== Gallus gallus crk-like protein (XP_415233.1) ==

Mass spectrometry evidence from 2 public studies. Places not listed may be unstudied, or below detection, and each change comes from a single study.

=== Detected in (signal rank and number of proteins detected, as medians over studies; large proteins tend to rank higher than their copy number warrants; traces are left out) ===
* upper beak epithelium  rank 600 of 1500 (1 study)
* DF-1 cells  rank 900 of 2800 (1 study)
* DF-1 cells (Gallus gallus with Infectious bursal disease virus)  rank 930 of 2900 (1 study)
* egg tooth  rank 900 of 1400 (1 study)